**Ribosomal protein S6 kinase (RPS6KA3), Gallus gallus [A0A1D5NWT4]**

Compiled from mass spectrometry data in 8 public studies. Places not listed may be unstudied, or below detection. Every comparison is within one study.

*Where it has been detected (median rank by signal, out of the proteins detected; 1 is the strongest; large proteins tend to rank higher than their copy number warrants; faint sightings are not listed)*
* bursa of Fabricius (Gallus gallus with Reticuloendotheliosis virus)	rank 530 of 5600 (1 study)
* breast muscle	rank 600 of 1300 (1 study)
* DT40 cells	rank 1200 of 4100 (1 study)
* embryonic fibroblasts	rank 930 of 2300 (1 study)
* chondrogenic micromass culture	rank 2200 of 5900 (1 study)
* liver	rank 2100 of 5300 (1 study)
* brain	rank 2400 of 6300 (1 study)
* midbrain	rank 3400 of 5800 (1 study)

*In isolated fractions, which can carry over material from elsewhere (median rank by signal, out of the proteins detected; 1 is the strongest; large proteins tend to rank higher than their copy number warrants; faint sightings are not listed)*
* DT40 cells, chromatin	rank 1600 of 5700 (1 study)